# S100b Protein S100-B in Mus musculus [P50114]

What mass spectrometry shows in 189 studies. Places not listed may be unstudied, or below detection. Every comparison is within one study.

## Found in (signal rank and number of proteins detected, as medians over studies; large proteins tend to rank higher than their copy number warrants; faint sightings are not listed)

cochlea — no. 62 of 1300 (1 study)
spinal cord stem cell cultures — no. 280 of 7700 (1 study)
hippocampal CA pyramidal cell layer — no. 210 of 3800 (1 study)
dentate gyrus granule cell layer — no. 240 of 3700 (1 study)
cerebellum — no. 260 of 3600 (11 studies, middle half 190 to 430)
sciatic nerve — no. 380 of 6400 (5 studies, 200 to 510)
dorsal root ganglion — no. 510 of 7900 (3 studies, 400 to 1300)
spinal cord — no. 330 of 3300 (5 studies, 120 to 1500)
frontal cortex — no. 420 of 4000 (2 studies, 320 to 520)
Hepa 1-6 cells — no. 450 of 4500 (1 study)
forebrain — no. 530 of 4700 (2 studies, 520 to 540)
ventral mesencephalon — no. 330 of 1500 (1 study)
calvarial osteoblasts — no. 650 of 4800 (1 study)
striatum — no. 770 of 5400 (8 studies, middle half 420 to 1600)
hypothalamus — no. 670 of 3900 (9 studies, middle half 480 to 800)
peripheral nerve — no. 600 of 2900 (1 study)
cortex — no. 760 of 4200 (3 studies, 200 to 810)
brain — no. 790 of 4400 (39 studies, middle half 470 to 1500)
NCU10K cells — no. 720 of 3600 (1 study)
cerebrospinal fluid — no. 580 of 1900 (3 studies, 370 to 590)
midbrain — no. 950 of 5100 (1 study)
hippocampus — no. 870 of 4100 (37 studies, middle half 660 to 1600)
motor cortex — no. 630 of 2100 (1 study)
thalamus — no. 1000 of 5200 (2 studies, 460 to 1600)
astrocytes — no. 1200 of 6800 (2 studies, 140 to 2300)
gastrocnemius muscle — no. 960 of 4300 (2 studies, 670 to 1300)
cerebral cortex — no. 1300 of 6300 (11 studies, middle half 500 to 2200)
caudate putamen — no. 650 of 1500 (1 study)
quadriceps muscle — no. 1100 of 4200 (2 studies, 740 to 1500)
medial forebrain bundle — no. 690 of 1500 (1 study)
cortical GFP-negative cells — no. 1200 of 3900 (2 studies, 1000 to 1300)
brain endothelial cells — no. 1300 of 4900 (4 studies, 200 to 1900)
Purkinje cells — no. 1000 of 2600 (1 study)
corpus callosum — no. 1500 of 5100 (2 studies, 650 to 2300)
suprachiasmatic nucleus — no. 850 of 1500 (1 study)
brown adipose tissue — no. 1900 of 5600 (6 studies, 600 to 3600)
hippocampal neurons — no. 2500 of 8000 (1 study)
hippocampal slice culture — no. 1200 of 1800 (1 study)
cortico-hippocampal neurons — no. 1800 of 3800 (1 study)
lung tumor — no. 2300 of 5500 (1 study)
prefrontal cortex — no. 2700 of 6300 (2 studies, 2500 to 3000)
neural stem cells — no. 2200 of 4000 (1 study)
skeletal muscle — no. 2400 of 4600 (3 studies, 2000 to 5400)
soleus muscle — no. 2400 of 4700 (2 studies, 2200 to 2700)
cancer-associated fibroblasts — no. 2700 of 5500 (1 study)
circle of Willis — no. 2400 of 4000 (1 study)
subcutaneous white adipose tissue — no. 3100 of 7100 (2 studies, 2800 to 3500)
paw skin — no. 3300 of 6900 (2 studies, 2000 to 4700)
hippocampal graft (Homo sapiens with Mus musculus) — no. 3600 of 7600 (1 study)
spinal cord macrophages — no. 3800 of 8400 (1 study)
heart — no. 2900 of 4700 (2 studies, 2800 to 2900)
microglia — no. 3400 of 6300 (7 studies, 2100 to 4800)
epididymal white adipose tissue — no. 3200 of 5300 (2 studies, 2400 to 4000)
stomach — no. 3900 of 7700 (1 study)
intestine — no. 4000 of 7800 (2 studies, 3600 to 4400)
B16-F10 cells — no. 4200 of 7400 (1 study)
B16 cells — no. 3800 of 5600 (1 study)
testis — no. 5200 of 8900 (2 studies, 3600 to 6800)
colon — no. 5200 of 8800 (3 studies, 3000 to 5800)
CD8+ T cells — no. 4900 of 7700 (1 study)
lung — no. 5200 of 8500 (2 studies, 4900 to 5400)
embryonic fibroblasts — no. 5900 of 8800 (1 study)

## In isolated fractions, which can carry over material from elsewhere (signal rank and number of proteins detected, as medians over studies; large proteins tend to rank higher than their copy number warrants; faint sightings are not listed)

sciatic nerve, myelin — no. 24 of 1000 (1 study)
hippocampus, soluble fraction — no. 140 of 1500 (1 study)
cerebral cortex, cytosol — no. 360 of 8200 (1 study)
brain and spinal cord, myelin — no. 390 of 4400 (1 study)
inferior colliculus, synaptosome-enriched P2 fraction — no. 430 of 4700 (1 study)
hippocampus, cytosol — no. 560 of 7800 (1 study)
cerebellum, synaptic membranes — no. 390 of 3000 (1 study)
brain, synaptic vesicles — no. 420 of 3100 (1 study)
cerebral cortex, synaptosomes — no. 850 of 8100 (1 study)
brain, mitochondria — no. 530 of 2700 (2 studies, 350 to 710)
hippocampus, synaptosomes — no. 930 of 8100 (1 study)
brain microvessels, microvascular fragments — no. 1000 of 9100 (1 study)
cancer-associated fibroblasts, culture medium — no. 760 of 3400 (1 study)
9091 pancreatic cancer cells, culture medium — no. 680 of 2700 (1 study)
brain, synaptoneurosomes — no. 890 of 4300 (1 study)
spinal cord, insoluble fraction — no. 1000 of 3800 (1 study)

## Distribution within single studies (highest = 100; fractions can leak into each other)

cerebellum 100, lung 68, heart 56, skeletal muscle 45, down to spleen 27
cerebellum 100, hippocampus 31, cerebral cortex 22
brain 100, liver 15, kidney 13
brain 100, skeletal muscle 6, subcutaneous white adipose tissue 5, heart 4, down to stomach 1
dorsal spinal cord 100, sciatic nerve 88, dorsal root ganglion 55, paw skin 12

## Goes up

secreted proteins in concentrated culture supernatant of mouse 9091 pancreatic cancer cells | trametinib plus nintedanib (3 days) vs untreated | 2.5x (n=3)
secreted proteins in concentrated culture supernatant of mouse 9091 pancreatic cancer cells | trametinib plus nintedanib (7 days) vs untreated | 3.1x (n=3)
brain of C57BL/6J mice | 4 weeks vs 1 week of age | 12x (n=9)
brown adipose tissue of mice | 12 weeks high-fat diet vs chow diet, in wild type | 2.4x (n=4)
cortical membrane fraction of female B6C3F1/J mice, reconstituted in peptidiscs | APP transgenic vs wild type, both vehicle-treated | 1.8x (n=3)
hippocampus of female mice | Tg-SwDI vs wild type, both placebo treated | 1.3x (n=4)
striatum of mice | R6/2 vs non-carrier, both with astrocyte-targeted ZFP | 1.9x (n=3)
subcutaneous white adipose tissue of male C57BL/6J mice | cold (5 °C) vs thermoneutral (30 °C), 3 weeks | 1.6x (n=5)

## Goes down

cochleae of male BALB/c mice vs cochleae of adult male BALB/c mice | neonatal vs normal-hearing adult | 32x (n=3)
sciatic nerve of 4-week-old male mice | spared nerve injury vs sham surgery, 14 days after | 1.7x (n=6)
sciatic nerve tissue of adult mice | low-pain neuromas vs uninjured intact nerves | 1.5x (n=6)
sciatic nerve tissue of adult mice | high-pain neuromas vs uninjured intact nerves | 1.5x (n=6)

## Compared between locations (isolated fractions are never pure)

Mus musculus | isolated brain endothelial cells vs full brain tissue | 7.7x lower (n=4)
Mus musculus synaptic membranes | cerebellum vs hippocampus, males | 3.4x higher (n=4)
Mus musculus | GFP-positive interneurons vs GFP-negative cells, both from sham mice | 2.3x lower (n=6)
Mus musculus | dorsal spinal cord vs dorsal root ganglia | 1.6x higher (n=6)
Mus musculus | kidney vs brain | 7.9x lower (n=2)
Mus musculus | liver vs brain | 6.9x lower (n=2)
Mus musculus | telencephalon vs cerebellum | 2.6x lower (n=4)